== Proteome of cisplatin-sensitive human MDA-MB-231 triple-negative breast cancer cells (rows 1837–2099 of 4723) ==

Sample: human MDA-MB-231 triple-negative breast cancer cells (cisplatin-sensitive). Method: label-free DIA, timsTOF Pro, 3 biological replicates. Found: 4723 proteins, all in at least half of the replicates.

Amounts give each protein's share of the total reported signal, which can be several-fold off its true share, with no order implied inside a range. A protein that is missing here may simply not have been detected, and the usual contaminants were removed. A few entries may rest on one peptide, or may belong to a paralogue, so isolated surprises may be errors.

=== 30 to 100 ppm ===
- Disintegrin and metalloproteinase domain-containing protein 10 (ADAM10) [O14672]
- Disintegrin and metalloproteinase domain-containing protein 9 (ADAM9) [Q13443]
- Alpha-adducin (ADD1) [P35611]
- Adenosine kinase (ADK) [P55263]
- Protein argonaute-2 (AGO2) [Q9UKV8]
- 1-acyl-sn-glycerol-3-phosphate acyltransferase gamma (AGPAT3) [Q9NRZ7]
- Alkyldihydroxyacetonephosphate synthase, peroxisomal (AGPS) [O00116]
- Apoptosis-inducing factor 1, mitochondrial (AIFM1) [O95831]
- Rabankyrin-5 (ANKFY1) [Q9P2R3]
- Ankyrin repeat domain-containing protein 17 (ANKRD17) [O75179]
- Acylamino-acid-releasing enzyme (APEH) [P13798]
- Arfaptin-2 (ARFIP2) [P53365]
- Rho guanine nucleotide exchange factor 1 (ARHGEF1) [Q92888]
- AT-rich interactive domain-containing protein 1A (ARID1A) [O14497]
- Actin-related protein 2/3 complex subunit 1A (ARPC1A) [Q92747]
- ATPase family AAA domain-containing protein 2 (ATAD2) [Q6PL18]
- ATPase family AAA domain-containing protein 3A (ATAD3A) [Q9NVI7]
- Ubiquitin-like-conjugating enzyme ATG3 (ATG3) [Q9NT62]
- Atlastin-2 (ATL2) [Q8NHH9]
- Atlastin-3 (ATL3) [Q6DD88]
- B-cell receptor-associated protein 31 (BCAP31) [P51572]
- B-cell CLL/lymphoma 7 protein family member A (BCL7A) [Q4VC05]
- Bromodomain-containing protein 4 (BRD4) [O60885]
- Transcription factor BTF3 homolog 4 (BTF3L4) [Q96K17]
- Bystin (BYSL) [Q13895]
- Protein C10 (C12orf57) [Q99622]
- Nuclear nucleic acid-binding protein C1D (C1D) [Q13901]
- Carnosine N-methyltransferase (CARNMT1) [Q8N4J0]
- Catalase (CAT) [P04040]
- Caveolae-associated protein 3 (CAVIN3) [Q969G5]
- Cell cycle and apoptosis regulator protein 2 (CCAR2) [Q8N163]
- Coiled-coil domain-containing protein 25 (CCDC25) [Q86WR0]
- Coiled-coil domain-containing protein 43 (CCDC43) [Q96MW1]
- CD2 antigen cytoplasmic tail-binding protein 2 (CD2BP2) [O95400]
- Borealin (CDCA8) [Q53HL2]
- Ceramide transfer protein (CERT1) [Q9Y5P4]
- Charged multivesicular body protein 2b (CHMP2B) [Q9UQN3]
- CCR4-NOT transcription complex subunit 3 (CNOT3) [O75175]
- Cordon-bleu protein-like 1 (COBLL1) [Q53SF7]
- COMM domain-containing protein 4 (COMMD4) [Q9H0A8]
- Coatomer subunit gamma-2 (COPG2) [Q9UBF2]
- COP9 signalosome complex subunit 7a (COPS7A) [Q9UBW8]
- Cleavage and polyadenylation specificity factor subunit 2 (CPSF2) [Q9P2I0]
- Protein disulfide isomerase CRELD2 (CRELD2) [Q6UXH1]
- Cytokine receptor-like factor 3 (CRLF3) [Q8IUI8]
- Cleavage stimulation factor subunit 1 (CSTF1) [Q05048]
- Transcriptional repressor CTCF (CTCF) [P49711]
- Cullin-4B (CUL4B) [Q13620]
- Cytochrome P450 2A13 (CYP2A13) [Q16696]
- Small ribosomal subunit protein mS29 (DAP3) [P51398]
- D-dopachrome decarboxylase (DDT) [P30046]
- ATP-dependent RNA helicase DDX25 (DDX25) [Q9UHL0]
- Probable ATP-dependent RNA helicase DDX52 (DDX52) [Q9Y2R4]
- Dihydrofolate reductase 2, mitochondrial (DHFR2) [Q86XF0]
- ATP-dependent RNA helicase DHX30 (DHX30) [Q7L2E3]
- DnaJ homolog subfamily C member 13 (DNAJC13) [O75165]
- DnaJ homolog subfamily C member 25 (DNAJC25) [Q9H1X3]
- Zinc finger protein ubi-d4 (DPF2) [Q92785]
- Thymidylate kinase (DTYMK) [P23919]
- Polycomb protein EED (EED) [O75530]
- Eukaryotic translation elongation factor 1 epsilon-1 (EEF1E1) [O43324]
- Zinc phosphodiesterase ELAC protein 2 (ELAC2) [Q9BQ52]
- Elongator complex protein 1 (ELP1) [O95163]
- ER membrane protein complex subunit 4 (EMC4) [Q5J8M3]
- Echinoderm microtubule-associated protein-like 1 (EML1) [O00423]
- Epoxide hydrolase 1 (EPHX1) [P07099]
- Epsin-2 (EPN2) [O95208]
- Epiplakin (EPPK1) [P58107]
- Exosome complex component RRP40 (EXOSC3) [Q9NQT5]
- Protein FAM162A (FAM162A) [Q96A26]
- Fermitin family homolog 2 (FERMT2) [Q96AC1]
- Mitochondrial fission 1 protein (FIS1) [Q9Y3D6]
- Peptidyl-prolyl cis-trans isomerase FKBP8 (FKBP8) [Q14318]
- Fragile X messenger ribonucleoprotein 1 (FMR1) [Q06787]
- Forkhead box protein K1 (FOXK1) [P85037]
- FUN14 domain-containing protein 2 (FUNDC2) [Q9BWH2]
- Glutamate--cysteine ligase catalytic subunit (GCLC) [P48506]
- ADP-ribosylation factor-binding protein GGA1 (GGA1) [Q9UJY5]
- ARF GTPase-activating protein GIT1 (GIT1) [Q9Y2X7]
- Golgi-associated plant pathogenesis-related protein 1 (GLIPR2) [Q9H4G4]
- Mannose-1-phosphate guanylyltransferase catalytic subunit beta (GMPPB) [Q9Y5P6]
- Guanine nucleotide-binding protein subunit alpha-13 (GNA13) [Q14344]
- Guanine nucleotide-binding protein-like 1 (GNL1) [P36915]
- Golgin subfamily A member 2 (GOLGA2) [Q08379]
- G-patch domain and KOW motifs-containing protein (GPKOW) [Q92917]
- Beta-adrenergic receptor kinase 1 (GRK2) [P25098]
- Progranulin (GRN) [P28799]
- General transcription factor IIF subunit 2 (GTF2F2) [P13984]
- HEAT repeat-containing protein 1 (HEATR1) [Q9H583]
- HEAT repeat-containing protein 3 (HEATR3) [Q7Z4Q2]
- E3 ubiquitin-protein ligase HECTD1 (HECTD1) [Q9ULT8]
- Lymphoid-specific helicase (HELLS) [Q9NRZ9]
- Hexokinase-2 (HK2) [P52789]
- HLA class I histocompatibility antigen, C alpha chain (HLA-C) [P10321]
- Estradiol 17-beta-dehydrogenase 11 (HSD17B11) [Q8NBQ5]
- Insulin-like growth factor 2 mRNA-binding protein 1 (IGF2BP1) [Q9NZI8]
- Cation-independent mannose-6-phosphate receptor (IGF2R) [P11717]
- Integrator complex subunit 11 (INTS11) [Q5TA45]
- Importin-11 (IPO11) [Q9UI26]
- Ras GTPase-activating-like protein IQGAP3 (IQGAP3) [Q86VI3]
- Iron-responsive element-binding protein 2 (IREB2) [P48200]
- Isovaleryl-CoA dehydrogenase, mitochondrial (IVD) [P26440]
- Lysine-specific histone demethylase 1A (KDM1A) [O60341]
- Kinesin-like protein KIF11 (KIF11) [P52732]
- Kinesin-like protein KIF1B (KIF1B) [O60333]
- Kinesin-like protein KIF2C (KIF2C) [Q99661]
- Kinectin (KTN1) [Q86UP2]
- La-related protein 4 (LARP4) [Q71RC2]
- Leucine-rich repeat-containing protein 40 (LRRC40) [Q9H9A6]
- Leucine-rich repeat-containing protein 57 (LRRC57) [Q8N9N7]
- Large subunit GTPase 1 homolog (LSG1) [Q9H089]
- Cell growth-regulating nucleolar protein (LYAR) [Q9NX58]
- Acyl-protein thioesterase 2 (LYPLA2) [O95372]
- Alpha-mannosidase 2 (MAN2A1) [Q16706]
- Dual specificity mitogen-activated protein kinase kinase 3 (MAP2K3) [P46734]
- MAP kinase-activated protein kinase 5 (MAPKAPK5) [Q8IW41]
- Mini-chromosome maintenance complex-binding protein (MCMBP) [Q9BTE3]
- Calcium uniporter protein, mitochondrial (MCU) [Q8NE86]
- MORF4 family-associated protein 1 (MRFAP1) [Q9Y605]
- Large ribosomal subunit protein uL13m (MRPL13) [Q9BYD1]
- Large ribosomal subunit protein bL17m (MRPL17) [Q9NRX2]
- Large ribosomal subunit protein uL2m (MRPL2) [Q5T653]
- Large ribosomal subunit protein mL41 (MRPL41) [Q8IXM3]
- Large ribosomal subunit protein mL53 (MRPL53) [Q96EL3]
- Small ribosomal subunit protein mS35 (MRPS35) [P82673]
- Metallothionein-1B (MT1B) [P07438]
- N-alpha-acetyltransferase 20 (NAA20) [P61599]
- N-alpha-acetyltransferase 35, NatC auxiliary subunit (NAA35) [Q5VZE5]
- NEDD8-activating enzyme E1 regulatory subunit (NAE1) [Q13564]
- RNA cytidine acetyltransferase (NAT10) [Q9H0A0]
- SH2/SH3 adapter protein NCK1 (NCK1) [P16333]
- Nck-associated protein 1 (NCKAP1) [Q9Y2A7]
- NADH dehydrogenase [ubiquinone] 1 alpha subcomplex subunit 12 (NDUFA12) [Q9UI09]
- NADH dehydrogenase [ubiquinone] 1 alpha subcomplex subunit 3 (NDUFA3) [O95167]
- NADH dehydrogenase [ubiquinone] 1 beta subcomplex subunit 10 (NDUFB10) [O96000]
- Ribosome quality control complex subunit NEMF (NEMF) [O60524]
- Neudesin (NENF) [Q9UMX5]
- Nuclear factor NF-kappa-B p100 subunit (NFKB2) [Q00653]
- Protein Niban 2 (NIBAN2) [Q96TA1]
- NEDD8 ultimate buster 1 (NUB1) [Q9Y5A7]
- Nuclear ubiquitous casein and cyclin-dependent kinase substrate 1 (NUCKS1) [Q9H1E3]
- NudC domain-containing protein 3 (NUDCD3) [Q8IVD9]
- Bis(5'-nucleosyl)-tetraphosphatase [asymmetrical] (NUDT2) [P50583]
- Nuclear pore complex protein Nup107 (NUP107) [P57740]
- Nucleoporin NUP35 (NUP35) [Q8NFH5]
- Nucleoporin p54 (NUP54) [Q7Z3B4]
- Nuclear pore glycoprotein p62 (NUP62) [P37198]
- Nuclear valosin-containing protein-like (NVL) [O15381]
- Nuclear RNA export factor 1 (NXF1) [Q9UBU9]
- Alpha-1-acid glycoprotein 1 (ORM1) [P02763]
- Oxysterol-binding protein 1 (OSBP) [P22059]
- Osteoclast-stimulating factor 1 (OSTF1) [Q92882]
- PCNA-associated factor (PCLAF) [Q15004]
- Programmed cell death protein 2 (PDCD2) [Q16342]
- Phosducin-like protein 3 (PDCL3) [Q9H2J4]
- Peflin (PEF1) [Q9UBV8]
- Proline-, glutamic acid- and leucine-rich protein 1 (PELP1) [Q8IZL8]
- Prefoldin subunit 4 (PFDN4) [Q9NQP4]
- Phosphorylated adapter RNA export protein (PHAX) [Q9H814]
- 1-phosphatidylinositol 4,5-bisphosphate phosphodiesterase eta-1 (PLCH1) [Q4KWH8]
- GDP-fucose protein O-fucosyltransferase 1 (POFUT1) [Q9H488]
- DNA polymerase delta subunit 3 (POLD3) [Q15054]
- Polymerase delta-interacting protein 2 (POLDIP2) [Q9Y2S7]
- DNA-directed RNA polymerases I, II, and III subunit RPABC3 (POLR2H) [P52434]
- Ribonucleases P/MRP protein subunit POP1 (POP1) [Q99575]
- Suppressor of SWI4 1 homolog (PPAN) [Q9NQ55]
- Peptidyl-prolyl cis-trans isomerase F, mitochondrial (PPIF) [P30405]
- Protein phosphatase 1A (PPM1A) [P35813]
- Protein phosphatase methylesterase 1 (PPME1) [Q9Y570]
- Protein regulator of cytokinesis 1 (PRC1) [O43663]
- cAMP-dependent protein kinase type II-alpha regulatory subunit (PRKAR2A) [P13861]
- Serine/threonine-protein kinase PRP4 homolog (PRP4K) [Q13523]
- U4/U6 small nuclear ribonucleoprotein Prp31 (PRPF31) [Q8WWY3]
- Pre-mRNA-splicing factor 38A (PRPF38A) [Q8NAV1]
- Protein PRRC1 (PRRC1) [Q96M27]
- Proteasome subunit beta type-9 (PSMB9) [P28065]
- Paraspeckle component 1 (PSPC1) [Q8WXF1]
- Protein tyrosine phosphatase type IVA 1 (PTP4A1) [Q93096]
- Peptidyl-tRNA hydrolase 2, mitochondrial (PTRH2) [Q9Y3E5]
- Periodic tryptophan protein 1 homolog (PWP1) [Q13610]
- Periodic tryptophan protein 2 homolog (PWP2) [Q15269]
- Ras-related protein Rab-1A (RAB1A) [P62820]
- Ras-related protein Rab-23 (RAB23) [Q9ULC3]
- Ras-related protein Rab-32 (RAB32) [Q13637]
- Ras-related protein Rab-35 (RAB35) [Q15286]
- Ras-related protein Rab-3D (RAB3D) [O95716]
- Rap1 GTPase-GDP dissociation stimulator 1 (RAP1GDS1) [P52306]
- Retinoblastoma-binding protein 5 (RBBP5) [Q15291]
- RNA-binding protein 12 (RBM12) [Q9NTZ6]
- RNA-binding protein 5 (RBM5) [P52756]
- Recombining binding protein suppressor of hairless (RBPJ) [Q06330]
- Reticulocalbin-1 (RCN1) [Q15293]
- Retinol dehydrogenase 11 (RDH11) [Q8TC12]
- RNA-binding protein with serine-rich domain 1 (RNPS1) [Q15287]
- RNA-binding protein RO60 (RO60) [P10155]
- Ribosomal protein S6 kinase alpha-4 (RPS6KA4) [O75676]
- RUN and FYVE domain-containing protein 1 (RUFY1) [Q96T51]
- RWD domain-containing protein 1 (RWDD1) [Q9H446]
- RWD domain-containing protein 4 (RWDD4) [Q6NW29]
- Sec1 family domain-containing protein 1 (SCFD1) [Q8WVM8]
- Retinoid-inducible serine carboxypeptidase (SCPEP1) [Q9HB40]
- Succinate dehydrogenase [ubiquinone] cytochrome b small subunit, mitochondrial (SDHD) [O14521]
- Selenoprotein F (SELENOF) [O60613]
- Splicing factor 3B subunit 6 (SF3B6) [Q9Y3B4]
- Serine/threonine-protein kinase SIK3 (SIK3) [Q9Y2K2]
- Mitochondrial glutamate carrier 1 (SLC25A22) [Q9H936]
- Sodium- and chloride-dependent taurine transporter (SLC6A6) [P31641]
- Stromal membrane-associated protein 2 (SMAP2) [Q8WU79]
- SWI/SNF complex subunit SMARCC1 (SMARCC1) [Q92922]
- WD40 repeat-containing protein SMU1 (SMU1) [Q2TAY7]
- Spectrin beta chain, erythrocytic (SPTB) [P11277]
- Proto-oncogene tyrosine-protein kinase Src (SRC) [P12931]
- Serine/arginine-rich splicing factor 11 (SRSF11) [Q05519]
- Cohesin subunit SA-1 (STAG1) [Q8WVM7]
- Stromal interaction molecule 1 (STIM1) [Q13586]
- Serine/threonine-protein kinase 10 (STK10) [O94804]
- Striatin-3 (STRN3) [Q13033]
- Striatin-4 (STRN4) [Q9NRL3]
- Syntaxin-12 (STX12) [Q86Y82]
- Syntaxin-binding protein 1 (STXBP1) [P61764]
- Protein SGT1 homolog (SUGT1) [Q9Y2Z0]
- Transducin beta-like protein 3 (TBL3) [Q12788]
- FAST kinase domain-containing protein 4 (TBRG4) [Q969Z0]
- Tyrosyl-DNA phosphodiesterase 1 (TDP1) [Q9NUW8]
- THUMP domain-containing protein 1 (THUMPD1) [Q9NXG2]
- Mitochondrial import inner membrane translocase subunit Tim17-B (TIMM17B) [O60830]
- Tight junction protein 2 (TJP2) [Q9UDY2]
- Transmembrane protein 263 (TMEM263) [Q8WUH6]
- Transmembrane protein 9B (TMEM9B) [Q9NQ34]
- Protein disulfide-isomerase TMX3 (TMX3) [Q96JJ7]
- Tensin-1 (TNS1) [Q9HBL0]
- DNA topoisomerase 2-beta (TOP2B) [Q02880]
- Transformer-2 protein homolog beta (TRA2B) [P62995]
- TraB domain-containing protein (TRABD) [Q9H4I3]
- Cdc42-interacting protein 4 (TRIP10) [Q15642]
- Thyroid receptor-interacting protein 6 (TRIP6) [Q15654]
- Thiosulfate sulfurtransferase (TST) [Q16762]
- Tubulin beta-2B chain (TUBB2B) [Q9BVA1]
- Alpha-taxilin (TXLNA) [P40222]
- Thioredoxin domain-containing protein 9 (TXNDC9) [O14530]
- Ubiquitin-protein ligase E3A (UBE3A) [Q05086]
- E3 ubiquitin-protein ligase UBR2 (UBR2) [Q8IWV8]
- E3 ubiquitin-protein ligase UBR5 (UBR5) [O95071]
- Uridine-cytidine kinase 2 (UCK2) [Q9BZX2]
- Ubiquitin-fold modifier-conjugating enzyme 1 (UFC1) [Q9Y3C8]
- E3 UFM1-protein ligase 1 (UFL1) [O94874]
- UDP-glucuronosyltransferase 1A9 (UGT1A9/UGT1A6/UGT1A1/…) [O60656]
- Uridine phosphorylase 1 (UPP1) [Q16831]
- U3 small nucleolar RNA-associated protein 6 homolog (UTP6) [Q9NYH9]
- Vesicle-associated membrane protein-associated protein B/C (VAPB) [O95292]
- Vascular endothelial zinc finger 1 (VEZF1) [Q14119]
- Vitamin K epoxide reductase complex subunit 1-like protein 1 (VKORC1L1) [Q8N0U8]
- Vacuolar protein sorting-associated protein 11 homolog (VPS11) [Q9H270]
- Vacuolar protein sorting-associated protein 33A (VPS33A) [Q96AX1]
- VPS35 endosomal protein-sorting factor-like (VPS35L) [Q7Z3J2]
- WD repeat-containing protein 3 (WDR3) [Q9UNX4]
- tRNA (34-2'-O)-methyltransferase regulator WDR6 (WDR6) [Q9NNW5]
- Serine/threonine-protein kinase WNK1 (WNK1) [Q9H4A3]
- 5'-3' exoribonuclease 2 (XRN2) [Q9H0D6]
- YLP motif-containing protein 1 (YLPM1) [P49750]
- ATP-dependent zinc metalloprotease YME1L1 (YME1L1) [Q96TA2]
- Zinc finger RNA-binding protein (ZFR) [Q96KR1]
- Zinc finger protein 330 (ZNF330) [Q9Y3S2]